== cDNA FLJ34439 fis, clone HLUNG2001146, highly similar to Splicing factor, arginine/serine-rich 12 (B3KRJ9), Homo sapiens ==

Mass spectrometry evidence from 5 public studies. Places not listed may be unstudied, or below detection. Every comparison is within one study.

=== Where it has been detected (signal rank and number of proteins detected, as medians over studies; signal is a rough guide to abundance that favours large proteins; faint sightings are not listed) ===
T2 cells  rank 2000 of 4700 (1 study)
T24 cells  rank 2500 of 5700 (1 study)
breast  rank 3000 of 7300 (1 study)

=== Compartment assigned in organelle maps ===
nucleus  HEK293 cells

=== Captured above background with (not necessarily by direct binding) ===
modified AMANZI A RNA pull-down vs sense control RNA pull-down [RNA pull-downs from nuclear extract of human cultured cells]: 47-fold (n=3)
unmodified AMANZI A RNA pull-down vs sense control RNA pull-down [RNA pull-downs from nuclear extract of human cultured cells]: 39-fold (n=3)
AMANZI G RNA pull-down vs sense control RNA pull-down [RNA pull-downs from nuclear extract of human cultured cells]: 42-fold (n=3)